## Myh10, Myosin-10, Mus musculus (entries 1 to 247 of 494)

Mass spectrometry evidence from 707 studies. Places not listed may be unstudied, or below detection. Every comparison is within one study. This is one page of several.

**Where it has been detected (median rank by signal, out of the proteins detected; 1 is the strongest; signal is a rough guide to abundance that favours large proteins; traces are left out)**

lung fibroblasts  #6 of 7100 (1 study)
embryo head  #13 of 7400 (1 study)
mesangial cells  #9 of 3500 (1 study)
cortical astrocytes  #13 of 6500 (1 study)
activated T cells  #11 of 2300 (1 study)
cortical neurons (Mus musculus with West Nile virus)  #21 of 4800 (1 study)
kidney glomerulus  #32 of 8800 (1 study)
alveolar type 2 cells  #25 of 3700 (1 study)
Purkinje cells  #22 of 2600 (1 study)
cortico-hippocampal neurons  #39 of 3800 (1 study)
glomeruli  #64 of 9700 (1 study)
skin fibroblasts  #52 of 5400 (1 study)
colon (Mus musculus with Citrobacter rodentium)  #53 of 4700 (1 study)
prefrontal cortex  #64 of 5600 (4 studies, 24 to 76)
tail tendon  #41 of 2300 (1 study)
neocortex  #65 of 5100 (1 study)
spinal cord neural stem cells  #74 of 5400 (1 study)
neural progenitor cells  #51 of 2400 (3 studies, 9 to 330)
thalamus  #80 of 5200 (2 studies, 37 to 120)
somites  #100 of 7500 (1 study)
diaphragm  #96 of 6100 (1 study)
anterior presomitic mesoderm  #110 of 7500 (1 study)
bEnd.3 cells  #94 of 5300 (2 studies, 38 to 150)
cardiac endothelial cells  #61 of 2100 (1 study)
podocytes  #98 of 5500 (2 studies, 34 to 160)
aortic arch  #59 of 1900 (2 studies, 31 to 87)
hippocampal slice culture  #59 of 1800 (1 study)
posterior presomitic mesoderm  #120 of 7400 (1 study)
glomerulus  #93 of 4100 (4 studies, 66 to 290)
ventral tegmental area  #83 of 3200 (1 study)
spinal cord stem cell cultures  #110 of 4900 (1 study)
head  #120 of 5800 (1 study)
mixed forebrain culture  #90 of 3300 (1 study)
thoracic aorta  #100 of 4400 (2 studies, 54 to 160)
forebrain  #110 of 4700 (2 studies, 64 to 160)
fibroblasts  #140 of 6400 (2 studies, 40 to 230)
thymus  #150 of 7900 (2 studies, 130 to 180)
embryonic heart ventricle  #39 of 500 (1 study)
medial prefrontal cortex  #86 of 2400 (1 study)
LM3 cells  #140 of 5800 (1 study)
cortical neurons  #130 of 4900 (9 studies, middle half 22 to 320)
primary neurons  #140 of 5000 (2 studies, 61 to 220)
cardiac outflow tract  #160 of 6200 (1 study)
lung tumor  #150 of 5000 (2 studies, 140 to 160)
cerebral cortex  #140 of 4400 (16 studies, middle half 75 to 250)
cortical cultures  #110 of 2700 (2 studies)
embryonic fibroblasts  #150 of 4700 (25 studies, middle half 46 to 380)
lung neutrophils  #140 of 3800 (1 study)
brain  #160 of 4400 (44 studies, middle half 65 to 470)
pulmonary artery smooth muscle cells  #120 of 2200 (1 study)
LLC cells  #190 of 5500 (1 study)
lens fiber cells  #130 of 2300 (1 study)
caudate putamen  #100 of 1500 (1 study)
glomerular endothelial cells  #170 of 4000 (1 study)
CLU177 cells  #180 of 4100 (1 study)
aortic root  #140 of 2400 (1 study)
blastocyst  #190 of 4200 (5 studies, 52 to 520)
striatum  #200 of 4700 (11 studies, middle half 150 to 330)
lung  #210 of 5000 (21 studies, middle half 61 to 540)
forepaw  #180 of 3500 (1 study)
kidney medullary cells  #200 of 4200 (1 study)
back skin  #190 of 3600 (1 study)
cortical cultures (Mus musculus with Human alphaherpesvirus 1)  #200 of 4100 (1 study)
cortex  #140 of 2100 (4 studies, 36 to 830)
ventral mesencephalon  #130 of 1500 (1 study)
tenocytes  #270 of 6200 (1 study)
hippocampus  #230 of 4100 (46 studies, middle half 160 to 480)
small cell lung cancer cells  #280 of 5700 (1 study)
cytotoxic T cells  #310 of 6800 (2 studies, 300 to 310)
frontal cortex  #280 of 5400 (2 studies, 190 to 370)
Pfa1 cells  #250 of 4100 (1 study)
cultured hippocampal neurons  #260 of 4400 (1 study)
jejunum  #290 of 5400 (3 studies, 120 to 1700)
medial forebrain bundle  #150 of 1500 (1 study)
heart left ventricle  #290 of 5000 (3 studies, 180 to 960)
kidney tubules  #320 of 6100 (2 studies, 300 to 340)
spermatogonia  #320 of 5900 (2 studies, 170 to 470)
hippocampal neurons  #360 of 7300 (2 studies, 350 to 370)
gastruloids  #300 of 5000 (1 study)
reprogrammed hepatocytes  #260 of 3800 (1 study)
cortical projection neurons  #160 of 1400 (1 study)
NIH-3T3 cells  #300 of 4600 (8 studies, middle half 94 to 440)
olfactory bulb  #310 of 4800 (2 studies, 260 to 360)
pericytes  #320 of 5000 (1 study)
motor cortex  #210 of 2100 (1 study)
Th2 cells  #400 of 7200 (2 studies, 210 to 580)
embryonic cerebral cortex  #370 of 6200 (2 studies, 130 to 600)
aorta  #250 of 2800 (6 studies, 88 to 740)
neural stem cells  #280 of 3600 (4 studies, 92 to 530)
MPC3 cells  #240 of 2500 (1 study)
nucleus accumbens  #200 of 1700 (4 studies, 56 to 460)
epididymal white adipose tissue  #360 of 5500 (2 studies, 180 to 550)
late 2-cell embryo  #360 of 5200 (2 studies, 320 to 400)
neuroblastoma tumor  #450 of 8200 (2 studies, 320 to 580)
hepatocytes  #430 of 7100 (2 studies, 120 to 730)
MII oocytes  #370 of 5200 (3 studies, 310 to 380)
late 1-cell embryo  #370 of 5200 (2 studies, 340 to 410)
muscle stem cells  #410 of 5900 (2 studies, 130 to 700)
spermatocytes  #460 of 7000 (1 study)
calvarial osteoblasts  #380 of 4800 (1 study)
ovary  #460 of 6900 (2 studies, 180 to 730)
mIMCD-3 cells  #410 of 5100 (2 studies, 140 to 680)
neural retina  #470 of 6200 (2 studies, 140 to 790)
Pfa1 embryonic fibroblasts  #270 of 1900 (1 study)
embryo  #450 of 5400 (2 studies, 190 to 710)
lens  #350 of 3100 (2 studies, 290 to 400)
blood myeloid cells  #490 of 6000 (1 study)
lymph node T cells  #530 of 7000 (1 study)
nucleus pulposus  #420 of 4300 (1 study)
hypothalamus  #410 of 3900 (9 studies, middle half 260 to 570)
spinal cord  #380 of 3300 (6 studies, 170 to 1100)
brainstem  #490 of 5000 (2 studies, 470 to 510)
retina  #390 of 3000 (16 studies, middle half 230 to 830)
suprachiasmatic nucleus  #280 of 1500 (1 study)
round spermatids  #570 of 6100 (2 studies, 260 to 890)
pancreatic cancer organoids  #530 of 5100 (1 study)
granulosa cells  #420 of 3200 (1 study)
J774A.1 cells (Mus musculus with Mycobacterium smegmatis)  #160 of 430 (1 study)
corpus callosum  #540 of 5100 (2 studies, 240 to 830)
kidney  #550 of 5100 (24 studies, middle half 350 to 980)
cerebellum  #460 of 3500 (12 studies, middle half 360 to 520)
testis  #570 of 5200 (9 studies, middle half 410 to 590)
CGR8 cells  #620 of 6000 (1 study)
MEF cells  #600 of 5100 (1 study)
forebrain excitatory neurons  #580 of 4700 (1 study)
cortical GFP-negative cells  #530 of 3900 (2 studies, 350 to 720)
3T3-L1 adipocytes  #460 of 3000 (1 study)
mast cells  #700 of 6600 (1 study)
astrocytes  #740 of 6800 (2 studies, 110 to 1400)
pancreas  #760 of 7000 (3 studies, 660 to 2300)
C2C12 cells  #730 of 6100 (2 studies, 630 to 830)
spleen  #790 of 7000 (10 studies, middle half 470 to 1800)
sciatic nerve  #540 of 3300 (3 studies, 120 to 630)
reticulocytes  #420 of 2000 (1 study)
stomach  #830 of 7700 (3 studies, 140 to 2700)
oocytes  #560 of 3600 (5 studies, 240 to 1100)
superior mesenteric artery  #470 of 2400 (1 study)
preCFU-E bone marrow progenitors  #640 of 4400 (1 study)
hippocampal CA pyramidal cell layer  #600 of 3800 (1 study)
pancreatic epithelial cells  #710 of 5400 (1 study)
plantaris muscle  #170 of 300 (1 study)
lymph node fibroblastic reticular cells  #520 of 2800 (1 study)
circle of Willis  #630 of 4000 (1 study)
sperm  #680 of 4200 (3 studies, 260 to 1700)
tendon  #580 of 3000 (2 studies, 280 to 870)
ear dermis  #470 of 2000 (1 study)
middle cerebral artery  #350 of 1100 (1 study)
inhibitory forebrain neurons  #660 of 3800 (1 study)
muscle satellite cells  #560 of 2700 (1 study)
back skin dermis  #480 of 1900 (1 study)
cerebral microvessels  #520 of 2300 (1 study)
mini-oocytes  #860 of 6000 (1 study)
primary myoblasts  #790 of 5000 (2 studies, 720 to 860)
liver sinusoidal endothelial cells  #920 of 6500 (1 study)
dentate gyrus  #710 of 3800 (2 studies, 660 to 760)
dentate gyrus granule cell layer  #720 of 3700 (1 study)
heart endothelial cells  #340 of 820 (1 study)
retinal progenitor cells  #850 of 4700 (1 study)
skin  #640 of 2600 (4 studies, 320 to 1200)
cochlea  #450 of 1300 (1 study)
right ventricle  #870 of 4600 (3 studies, 390 to 2600)
embryonic stem cells  #900 of 4900 (25 studies, middle half 560 to 1400)
intestinal crypts  #800 of 3800 (2 studies, 440 to 1100)
heart  #840 of 4200 (20 studies, middle half 510 to 1300)
ileum (Mus musculus with Schistosoma mansoni)  #440 of 1100 (1 study)
CD8+ T cells  #1200 of 7400 (4 studies, 750 to 4800)
Neuro-2a cells  #850 of 3500 (3 studies, 500 to 1100)
kidney cortex  #600 of 1700 (2 studies, 530 to 670)
pancreatic ductal adenocarcinoma xenograft (Homo sapiens with Mus musculus)  #770 of 2800 (1 study)
midbrain  #1100 of 5100 (1 study)
ileum  #600 of 1600 (3 studies, 440 to 1200)
muscle-tendon junction  #890 of 3400 (1 study)
adipose tissue  #1300 of 6500 (1 study)
proximal colon  #1200 of 5900 (1 study)
intestine  #1400 of 7600 (3 studies, 83 to 2400)
skeletal muscle  #930 of 3500 (8 studies, middle half 690 to 1300)
intestinal smooth muscle  #490 of 960 (1 study)
brown adipose tissue  #1000 of 3800 (8 studies, middle half 550 to 1800)
cardiomyocytes  #1200 of 5500 (3 studies, 150 to 1300)
subcutaneous adipose tissue  #1300 of 6200 (2 studies, 860 to 1800)
peripheral nerve  #920 of 2900 (1 study)
MIN6 cells  #1300 of 5600 (2 studies, 490 to 2100)
pancreatic islets  #1300 of 5900 (5 studies, 680 to 2700)
visceral adipose tissue  #1400 of 6300 (2 studies, 770 to 2000)
lung adenocarcinoma cells  #1300 of 5500 (1 study)
liver  #1300 of 5100 (66 studies, middle half 690 to 2200)
muscle  #1100 of 3500 (2 studies, 250 to 1900)
distal colon  #1400 of 6000 (1 study)
EpH4 cells  #770 of 1800 (1 study)
intestinal crypt (Paneth cell-enriched)  #570 of 1000 (1 study)
small mesenteric artery  #610 of 1100 (1 study)
subcutaneous white adipose tissue  #1400 of 5900 (2 studies, 420 to 2500)
full-grown oocytes  #1100 of 3200 (2 studies, 830 to 1300)
mammary tumor cells  #1000 of 2700 (1 study)
trachea  #720 of 1300 (1 study)
GT1-7 cells  #1200 of 3700 (1 study)
fetal liver HSPCs  #1300 of 3800 (1 study)
blood plasma  #830 of 1600 (2 studies, 420 to 1200)
kidney (Mus musculus with Mouse kidney parvovirus)  #970 of 2100 (1 study)
C2C12 myotubes  #1300 of 3800 (3 studies, 960 to 1600)
intestinal epithelial cells  #1800 of 7300 (1 study)
skeletal muscle fibers  #880 of 1700 (2 studies, 870 to 890)
brain endothelial cells  #1300 of 3700 (6 studies, 220 to 2000)
blood progenitor cells  #2000 of 8300 (1 study)
microglia  #1700 of 6100 (8 studies, middle half 660 to 3200)
colon  #1600 of 4800 (7 studies, 43 to 2100)
abscess interface (Mus musculus with Staphylococcus aureus)  #1100 of 2200 (1 study)
Th17 cells  #1800 of 6000 (1 study)
cerebrospinal fluid  #1200 of 2800 (1 study)
right atrium  #1700 of 5500 (2 studies, 1600 to 1900)
type II pneumocytes  #960 of 1600 (1 study)
lung tumor-derived cells  #1100 of 2000 (1 study)
oocytes and preimplantation embryos  #1200 of 2600 (1 study)
hepatoma cells  #2200 of 8600 (1 study)
lineage-negative bone marrow cells  #1500 of 4000 (1 study)
left ventricle  #1600 of 4600 (5 studies, 320 to 2800)
femur  #1900 of 6200 (1 study)
quadriceps muscle  #1600 of 4200 (2 studies, 570 to 2700)
pluripotent stem cells  #2100 of 7000 (1 study)
blood basophils  #1600 of 3700 (1 study)
gastrocnemius muscle  #1500 of 3400 (4 studies, 230 to 3200)
colon epithelial cells  #2200 of 6800 (3 studies, 150 to 3200)
liver-recruited macrophages  #1800 of 4600 (1 study)
dorsal root ganglion macrophages  #1200 of 1900 (1 study)
calvaria  #1900 of 4600 (1 study)
kidney abscess (Mus musculus with Staphylococcus aureus)  #1300 of 2100 (1 study)
tibialis anterior muscle  #1600 of 3000 (1 study)
cecum  #1900 of 4200 (1 study)
liver endothelial cells  #1900 of 4100 (1 study)
gonadal adipose tissue  #2400 of 6400 (1 study)
peritoneal exudate cells  #2000 of 4700 (1 study)
pelvis  #2300 of 6100 (1 study)
forearm bone  #2500 of 6400 (1 study)
preMegE bone marrow progenitors  #2000 of 4200 (1 study)
iKras PDAC cells  #2300 of 5100 (1 study)
γδT17 cells  #2500 of 6100 (1 study)
J774A.1 cells  #1800 of 3200 (2 studies, 230 to 3500)
gonadal white adipocytes  #2900 of 7600 (1 study)
activated splenocytes  #2300 of 5000 (1 study)
small intestine  #2700 of 6000 (2 studies, 2700 to 2800)
BV-2 cells  #3000 of 7100 (2 studies, 1900 to 4200)
cultured microglia  #3000 of 7000 (1 study)
RAW264.7 cells  #2200 of 3700 (2 studies, 630 to 3800)
large intestine  #3200 of 7300 (1 study)
bone marrow  #3000 of 6200 (3 studies, 1000 to 3500)
hippocampal graft (Homo sapiens with Mus musculus)  #3500 of 7600 (1 study)
IMG microglial cells  #3700 of 7300 (1 study)